# Protein abundance in human MCF7 breast cancer cells [1-527 of 3692]

MCF7 is a widely used human breast adenocarcinoma cell line of the luminal type. It expresses estrogen receptor and keeps an epithelial character. Whole-cell protein digests of the parental line were measured by label-free mass spectrometry to record endogenous protein levels. The measurements served as a baseline for interaction mapping of frequently altered breast cancer proteins.

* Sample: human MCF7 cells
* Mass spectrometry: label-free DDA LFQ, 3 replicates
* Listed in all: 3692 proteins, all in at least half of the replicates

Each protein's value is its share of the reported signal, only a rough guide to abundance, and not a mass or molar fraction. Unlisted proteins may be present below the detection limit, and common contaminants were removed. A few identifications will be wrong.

| Symbol | Amount (%) |
| --- | --- |
| KRT8 | 9.4 |
| KRT18 | 5.9 |
| ACTG1 | 5 |
| H2BC14/H2BC15/H2BC9/… | 2.6 |
| KRT19 | 2.6 |
| GAPDH | 1.3 |
| H2AX/H2AC1 | 1.3 |
| HSPB1 | 1.2 |
| HSP90AA1 | 1.1 |
| PKM | 1.1 |
| ALDOA | 1.1 |
| ENO1 | 0.94 |
| EEF1A1/EEF1A1P5 | 0.94 |
| HSPA8 | 0.9 |
| HNRNPA2B1 | 0.79 |
| TUBB4B | 0.78 |
| TUBA1B | 0.74 |
| H4C1 | 0.73 |
| FLNA | 0.7 |
| CFL1 | 0.63 |
| HSPD1 | 0.57 |
| TMSB4X | 0.55 |
| NPM1 | 0.54 |
| FASN | 0.52 |
| EEF2 | 0.49 |
| H2AC14/H2AC12/H2AJ/… | 0.48 |
| PPIA | 0.48 |
| HNRNPA1/HNRNPA1L2 | 0.47 |
| ACTA1/ACTC1/ACTG2/… | 0.44 |
| HSP90AB1 | 0.43 |
| PLEC | 0.42 |
| HSPA1B/HSPA1A | 0.4 |
| NCL | 0.4 |
| ACTN4 | 0.39 |
| AHNAK | 0.38 |
| YWHAZ | 0.38 |
| YWHAE | 0.38 |
| UGDH | 0.37 |
| HSPA5 | 0.36 |
| CLTC | 0.36 |
| HNRNPK | 0.33 |
| TPI1 | 0.33 |
| P4HB | 0.33 |
| PTMA | 0.32 |
| PRDX1 | 0.31 |
| ANXA2/ANXA2P2 | 0.31 |
| S100A11 | 0.31 |
| HNRNPC | 0.31 |
| H3-3A | 0.3 |
| FLNB | 0.28 |
| LMNA | 0.28 |
| CALM1 | 0.28 |
| TPM4 | 0.27 |
| PFN1 | 0.27 |
| PGK1 | 0.27 |
| MDH2 | 0.27 |
| NME1 | 0.26 |
| HSPA9 | 0.26 |
| HNRNPU | 0.24 |
| CALR | 0.24 |
| ATP5F1A | 0.23 |
| HNRNPM | 0.23 |
| ATP5F1B | 0.22 |
| GDI2 | 0.22 |
| HSP90B1 | 0.21 |
| G6PD | 0.21 |
| SLC25A6 | 0.21 |
| TRIM28 | 0.21 |
| LDHA | 0.2 |
| HMGB1 | 0.2 |
| HSPE1 | 0.19 |
| VCP | 0.19 |
| FKBP4 | 0.18 |
| HNRNPA3 | 0.18 |
| SFPQ | 0.18 |
| SYNCRIP | 0.18 |
| PDIA3 | 0.17 |
| NME2 | 0.17 |
| MYH9 | 0.16 |
| STIP1 | 0.16 |
| PPIB | 0.16 |
| GANAB | 0.16 |
| RAN | 0.16 |
| PRKDC | 0.16 |
| HMGN2 | 0.16 |
| VDAC1 | 0.15 |
| CANX | 0.15 |
| LGALS3 | 0.15 |
| HNRNPH1 | 0.15 |
| DHX9 | 0.14 |
| LMNB1 | 0.14 |
| EIF4A1 | 0.14 |
| TKT | 0.14 |
| AGR2 | 0.14 |
| DDX5 | 0.13 |
| DYNC1H1 | 0.13 |
| TXN | 0.13 |
| RBMX | 0.13 |
| EEF1G | 0.13 |
| GPI | 0.13 |
| EEF1A2 | 0.13 |
| HNRNPL | 0.13 |
| CTSD | 0.13 |
| UBA1 | 0.12 |
| EIF5A/EIF5AL1 | 0.12 |
| PTBP1 | 0.12 |
| GSN | 0.12 |
| RPS19 | 0.12 |
| PABPC1 | 0.12 |
| NHERF1 | 0.12 |
| IDH2 | 0.12 |
| TUFM | 0.12 |
| COQ6 | 0.12 |
| CCT2 | 0.11 |
| TUBB | 0.11 |
| RPS3 | 0.11 |
| H2BC21/H2BC3/H2BC17/… | 0.11 |
| HNRNPD | 0.11 |
| MTHFD1 | 0.11 |
| XRCC5 | 0.1 |
| MATR3 | 0.1 |
| NONO | 0.1 |
| RPLP2 | 0.1 |
| RPS4X | 0.1 |
| DSP | 0.1 |
| RPL4 | 0.1 |
| RPS3A | 0.099 |
| VDAC2 | 0.098 |
| RPN1 | 0.098 |
| IQGAP1 | 0.098 |
| PA2G4 | 0.098 |
| SPTAN1 | 0.097 |
| PGAM1 | 0.096 |
| YBX1 | 0.092 |
| PDIA6 | 0.092 |
| RPL3 | 0.092 |
| CTTN | 0.092 |
| LRPPRC | 0.091 |
| RPL7 | 0.09 |
| RPL13 | 0.09 |
| SET/SETSIP | 0.089 |
| RPS2 | 0.088 |
| EPPK1 | 0.088 |
| ILF3 | 0.088 |
| SFN | 0.088 |
| TAGLN2 | 0.088 |
| RPL6 | 0.087 |
| PDIA4 | 0.086 |
| PEBP1 | 0.086 |
| RACK1 | 0.085 |
| CCT4 | 0.084 |
| SOD1 | 0.083 |
| ACTN1 | 0.083 |
| HNRNPAB | 0.083 |
| RPSA | 0.083 |
| ATIC | 0.083 |
| PRDX2 | 0.082 |
| H1-2 | 0.082 |
| PRDX6 | 0.08 |
| KPNB1 | 0.08 |
| SERBP1 | 0.079 |
| RAB1B | 0.079 |
| PCBP1 | 0.079 |
| FBP1 | 0.078 |
| STMN1 | 0.078 |
| EEF1D | 0.077 |
| ILF2 | 0.077 |
| CBX3 | 0.077 |
| DDX39B | 0.077 |
| PRKCSH | 0.077 |
| PHB1 | 0.077 |
| SSB | 0.077 |
| RPS7 | 0.077 |
| HSPA6 | 0.076 |
| ATP1A1 | 0.076 |
| PARK7 | 0.076 |
| CCT8 | 0.075 |
| RBBP4 | 0.075 |
| SND1 | 0.075 |
| RPL10A | 0.075 |
| XRCC6 | 0.075 |
| SLC25A5 | 0.075 |
| CS | 0.074 |
| NUMA1 | 0.074 |
| PHB2 | 0.074 |
| PGD | 0.073 |
| SRSF3 | 0.073 |
| HADHA | 0.073 |
| PRPF8 | 0.073 |
| EZR | 0.072 |
| AARS1 | 0.072 |
| RPL7A | 0.072 |
| RPLP0/RPLP0P6 | 0.071 |
| RPS9 | 0.07 |
| YWHAG | 0.068 |
| RPS12 | 0.068 |
| RPS8 | 0.067 |
| SERPINH1 | 0.067 |
| PSME1 | 0.067 |
| SPTBN1 | 0.066 |
| BCAP31 | 0.066 |
| TFRC | 0.066 |
| HSPA4 | 0.065 |
| SNRNP200 | 0.065 |
| HSPH1 | 0.065 |
| RRBP1 | 0.064 |
| SRSF1 | 0.064 |
| CAND1 | 0.064 |
| HK1 | 0.063 |
| FUBP1 | 0.063 |
| CLIC1 | 0.062 |
| SF3B3 | 0.062 |
| MYOF | 0.061 |
| MYL6 | 0.061 |
| CSE1L | 0.061 |
| HMGN1 | 0.061 |
| CCT5 | 0.061 |
| WDR1 | 0.061 |
| HYOU1 | 0.06 |
| SHMT2 | 0.06 |
| TALDO1 | 0.06 |
| YWHAQ | 0.06 |
| CAP1 | 0.059 |
| IMMT | 0.059 |
| SF3B1 | 0.059 |
| MACROH2A1 | 0.059 |
| CCT3 | 0.059 |
| LRRC59 | 0.058 |
| MYH14 | 0.058 |
| TRAP1 | 0.058 |
| RPL5 | 0.057 |
| RPN2 | 0.057 |
| TUBB8/TUBB8B | 0.057 |
| RPL18 | 0.056 |
| RPS5 | 0.056 |
| CRABP2 | 0.056 |
| SLC25A24 | 0.056 |
| AHCY | 0.055 |
| BASP1 | 0.055 |
| DDX3X | 0.055 |
| ECHS1 | 0.055 |
| YWHAB | 0.055 |
| CCT7 | 0.054 |
| DDX27 | 0.054 |
| UQCRC2 | 0.054 |
| RPS6 | 0.054 |
| KHSRP | 0.054 |
| TPD52L2 | 0.054 |
| DDB1 | 0.054 |
| UQCRC1 | 0.054 |
| EIF3B | 0.054 |
| PPP2R1A | 0.053 |
| RPL23A | 0.053 |
| RPL12 | 0.053 |
| NOLC1 | 0.053 |
| RPS18 | 0.052 |
| TCP1 | 0.052 |
| EIF4G1 | 0.052 |
| RPS15 | 0.052 |
| PSMD2 | 0.051 |
| RPL35A | 0.051 |
| ACLY | 0.051 |
| RAB5A | 0.051 |
| ATP2A2 | 0.05 |
| ESYT1 | 0.049 |
| PFKP | 0.049 |
| HNRNPF | 0.049 |
| RSL1D1 | 0.049 |
| FUS | 0.049 |
| TMPO | 0.049 |
| RPL26 | 0.049 |
| RPL15 | 0.048 |
| SLC3A2 | 0.048 |
| ETFA | 0.048 |
| RPL30 | 0.048 |
| SEPTIN9 | 0.048 |
| PARP1 | 0.048 |
| RBM14 | 0.048 |
| PDCD6IP | 0.048 |
| PSAP | 0.048 |
| ARHGDIA | 0.048 |
| HMGB2 | 0.047 |
| SRSF2 | 0.047 |
| EDF1 | 0.047 |
| CLTA | 0.047 |
| CCT6A | 0.046 |
| EPRS1 | 0.046 |
| TOP1 | 0.045 |
| TPM1 | 0.045 |
| HSD17B10 | 0.045 |
| DLD | 0.045 |
| RPS14 | 0.045 |
| GSTM3 | 0.045 |
| RPS17 | 0.045 |
| MDH1 | 0.045 |
| HNRNPH3 | 0.044 |
| DSTN | 0.044 |
| RPL10 | 0.044 |
| HNRNPR | 0.044 |
| CTNNA1 | 0.044 |
| KHDRBS1 | 0.044 |
| MCM6 | 0.043 |
| CHD4 | 0.043 |
| RPL13A | 0.043 |
| DPP3 | 0.043 |
| RPS16 | 0.043 |
| EIF3A | 0.043 |
| PCNA | 0.043 |
| DDX21 | 0.042 |
| RPS11 | 0.042 |
| SRSF7 | 0.042 |
| MCM4 | 0.042 |
| RPL8 | 0.042 |
| RANBP1 | 0.042 |
| EIF4B | 0.042 |
| PAICS | 0.042 |
| RPL34 | 0.042 |
| RAB7A | 0.042 |
| EFTUD2 | 0.042 |
| CACYBP | 0.041 |
| RPS28 | 0.041 |
| ARMT1 | 0.041 |
| TXNDC5 | 0.041 |
| RPL11 | 0.041 |
| RPS13 | 0.041 |
| RPL32 | 0.041 |
| TLN1 | 0.041 |
| TUBB3 | 0.041 |
| U2AF2 | 0.04 |
| DLG1 | 0.04 |
| GNB2 | 0.04 |
| SF3B2 | 0.04 |
| DHX15 | 0.04 |
| GCN1 | 0.04 |
| ACADVL | 0.04 |
| HDGF | 0.04 |
| PCBP2 | 0.039 |
| ANXA5 | 0.039 |
| CPNE3 | 0.039 |
| FBL | 0.039 |
| APEX1 | 0.039 |
| COPA | 0.039 |
| CAPZA1 | 0.039 |
| AKR1C2 | 0.039 |
| HSD17B4 | 0.039 |
| TMSB10 | 0.039 |
| KPNA2 | 0.039 |
| COPB1 | 0.038 |
| BCLAF1 | 0.038 |
| IDH1 | 0.038 |
| EIF4A3 | 0.038 |
| HNRNPUL2 | 0.038 |
| TBCA | 0.038 |
| HADHB | 0.038 |
| MAP4 | 0.038 |
| PRPF19 | 0.038 |
| COX4I1 | 0.038 |
| DDX1 | 0.038 |
| NPEPPS | 0.038 |
| TPM3 | 0.038 |
| RCC2 | 0.037 |
| RPS20 | 0.037 |
| CORO1B | 0.037 |
| RAB11B/RAB11A | 0.037 |
| RPL17 | 0.037 |
| RPS10/RPS10P5 | 0.037 |
| TPR | 0.037 |
| CSRP1 | 0.037 |
| GTF2I | 0.037 |
| PRDX3 | 0.037 |
| ANP32B | 0.037 |
| SDHA | 0.037 |
| SRSF6 | 0.037 |
| RAD23B | 0.036 |
| RALY | 0.036 |
| TMED10 | 0.036 |
| S100A13 | 0.036 |
| RDX | 0.036 |
| PFKL | 0.036 |
| PTGES3 | 0.036 |
| RPL19 | 0.036 |
| APRT | 0.036 |
| MARK2 | 0.036 |
| PPA1 | 0.036 |
| MCM3 | 0.036 |
| GLUD1/GLUD2 | 0.035 |
| HNRNPA0 | 0.035 |
| RNH1 | 0.035 |
| ARCN1 | 0.035 |
| RPL23 | 0.035 |
| GPD2 | 0.035 |
| NQO1 | 0.035 |
| ERH | 0.035 |
| H2AZ2/H2AZ1 | 0.035 |
| EIF3C/EIF3CL | 0.035 |
| KIF5B | 0.034 |
| ECH1 | 0.034 |
| ACO2 | 0.034 |
| SUPT16H | 0.034 |
| RPL22 | 0.034 |
| IMPDH2 | 0.034 |
| RPS23 | 0.034 |
| EEF1B2 | 0.034 |
| RPS26/RPS26P11 | 0.034 |
| DDOST | 0.034 |
| RCC1 | 0.034 |
| CNBP | 0.034 |
| EIF4H | 0.034 |
| GMPS | 0.034 |
| AHSA1 | 0.034 |
| SRRM2 | 0.033 |
| MYO1B | 0.033 |
| VAPB | 0.033 |
| PYGB | 0.033 |
| KARS1 | 0.033 |
| RPL18A | 0.033 |
| SNRNP70 | 0.033 |
| ETFB | 0.033 |
| SF3A1 | 0.033 |
| MCM7 | 0.033 |
| APMAP | 0.033 |
| PRDX5 | 0.033 |
| CKAP4 | 0.033 |
| AP2B1 | 0.032 |
| NACA | 0.032 |
| SLC25A3 | 0.032 |
| PRMT1 | 0.032 |
| ERP29 | 0.032 |
| NUDC | 0.032 |
| JUP | 0.032 |
| CALU | 0.032 |
| DARS1 | 0.031 |
| CAPN1 | 0.031 |
| PSMD6 | 0.031 |
| STAT1 | 0.031 |
| MSN | 0.031 |
| ALDH18A1 | 0.031 |
| IDH3A | 0.031 |
| COX5A | 0.031 |
| DDX17 | 0.031 |
| U2AF1/U2AF1L4 | 0.03 |
| LAP3 | 0.03 |
| RPS25 | 0.03 |
| TPT1 | 0.03 |
| RAB14 | 0.03 |
| RPL21 | 0.03 |
| FANCI | 0.03 |
| MCM2 | 0.03 |
| RPL37A | 0.03 |
| ATP5PO | 0.03 |
| RBM4 | 0.03 |
| MKI67 | 0.03 |
| HDLBP | 0.03 |
| RBBP7 | 0.029 |
| DDX6 | 0.029 |
| NOP56 | 0.029 |
| RARS1 | 0.029 |
| SFXN1 | 0.029 |
| PAK2 | 0.029 |
| BANF1 | 0.029 |
| RPS27A/UBB/UBC | 0.029 |
| EIF2S3/EIF2S3B | 0.029 |
| RUVBL1 | 0.029 |
| RUVBL2 | 0.028 |
| RPL14 | 0.028 |
| ARF4 | 0.028 |
| SMC1A | 0.028 |
| AIFM1 | 0.028 |
| RPS15A | 0.028 |
| RPL9 | 0.028 |
| KTN1 | 0.028 |
| G3BP1 | 0.028 |
| XPO1 | 0.028 |
| TRA2B | 0.028 |
| SF3A3 | 0.028 |
| PSMD3 | 0.028 |
| NASP | 0.028 |
| RAP1B/RAP1BL | 0.028 |
| UPF1 | 0.028 |
| ARPC1B | 0.028 |
| HNRNPUL1 | 0.028 |
| C1QBP | 0.028 |
| RPS27 | 0.028 |
| RPL27 | 0.028 |
| FTSJ3 | 0.027 |
| HUWE1 | 0.027 |
| NAP1L1 | 0.027 |
| PSMC2 | 0.027 |
| MIF | 0.027 |
| ELAVL1 | 0.027 |
| RPL28 | 0.027 |
| PSMC4 | 0.027 |
| USP5 | 0.027 |
| EIF3I | 0.027 |
| GFRA1 | 0.027 |
| CAD | 0.027 |
| OLA1 | 0.027 |
| COPB2 | 0.027 |
| EIF3G | 0.027 |
| PSME2 | 0.027 |
| GATD3 | 0.027 |
| PSMD1 | 0.027 |
| CBX5 | 0.027 |
| FH | 0.027 |
| DBI | 0.026 |
| LMAN2 | 0.026 |
| ACTR3 | 0.026 |
| RPL35 | 0.026 |
| RPS21 | 0.026 |
| POR | 0.026 |
| ATP5PB | 0.026 |
| SMARCA5 | 0.026 |
| RPL31 | 0.026 |
| RPLP1 | 0.026 |
| RAB6A | 0.026 |
| LMNB2 | 0.026 |
| MT-CO2 | 0.026 |
| CRIP2 | 0.026 |
| PSMD11 | 0.026 |
| PUF60 | 0.026 |
| LUC7L2 | 0.025 |
| GSPT1 | 0.025 |
| TPD52L1 | 0.025 |
| SNRPD2 | 0.025 |
| TAF15 | 0.025 |
| DHCR7 | 0.025 |
| TECR | 0.025 |

The simple-epithelial keratins KRT8 and KRT18 lead the list, above even cytoplasmic actin, and KRT19 is also near the top, as expected for a luminal epithelial carcinoma line. The small heat shock protein HSPB1 and fatty acid synthase also rank high. Beyond these, the top is made up of glycolytic enzymes, chaperones, histones and cytoskeletal proteins. Values are each protein's share of the total measured intensity, not absolute amounts.